Title: TGGT1_275690 – Putative ClpB in Toxoplasma gondii

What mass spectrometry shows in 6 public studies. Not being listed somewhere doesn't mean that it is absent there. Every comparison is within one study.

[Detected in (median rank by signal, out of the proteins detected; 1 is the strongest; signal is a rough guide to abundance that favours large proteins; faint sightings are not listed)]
  tachyzoites [no. 240 of 4400 (3 studies, 230 to 350)]
  cultured cells [no. 420 of 2600 (1 study)]

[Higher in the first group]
  cultured human cells; Toxoplasma gondii infection vs uninfected: quantified only in infected (n=6)

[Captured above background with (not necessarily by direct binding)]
  anti-HA immunoprecipitations from Toxoplasma gondii tachyzoites; SDHB-HA pull-down vs QCR2-HA pull-down: 5-fold (n=4)